== Ormdl2 – ORM1-like protein in Rattus norvegicus ==

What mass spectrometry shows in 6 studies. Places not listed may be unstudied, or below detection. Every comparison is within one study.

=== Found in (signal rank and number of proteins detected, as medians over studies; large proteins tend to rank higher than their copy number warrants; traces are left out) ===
- liver	no. 1700 of 4200 (2 studies, 1000 to 2500)
- INS-1E cells	no. 3700 of 10000 (1 study)
- spermatids	no. 2700 of 4200 (1 study)
- spermatocytes	no. 2700 of 4300 (1 study)

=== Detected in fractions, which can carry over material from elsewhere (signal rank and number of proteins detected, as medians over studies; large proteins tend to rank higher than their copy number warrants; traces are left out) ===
- INS-1E cells, membranes	no. 2200 of 9300 (1 study)

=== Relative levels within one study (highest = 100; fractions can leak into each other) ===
- fractions of INS-1E cells: membranes 100, whole 48, nucleus 22

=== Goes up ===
- angiotumoroid (tumor cells plus microvascular fragments) vs tumor cell spheroid [angiotumoroids of primary rat breast tumor cells co-cultured with adipose-derived microvascular fragments in low-attachment culture vs spheroids of primary rat breast tumor cells grown in low-attachment culture]: 2.2-fold (n=4)

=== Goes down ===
- 1 day of differentiation vs undifferentiated myoblasts [membrane-enriched fraction of rat L6 myoblast cell line differentiated into myotubes]: 1.4-fold (n=3)
- 3 days of differentiation vs undifferentiated myoblasts [membrane-enriched fraction of rat L6 myoblast cell line differentiated into myotubes]: 1.6-fold (n=3)
- 7-day myotubes vs undifferentiated myoblasts [membrane-enriched fraction of rat L6 myoblast cell line differentiated into myotubes]: 2-fold (n=3)

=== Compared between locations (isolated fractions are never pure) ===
- membrane fraction vs total lysate [Rattus norvegicus INS-1E cells]: 1.7-fold higher (n=3)
- nucleus vs total lysate [Rattus norvegicus INS-1E cells]: 2.3-fold lower (n=3)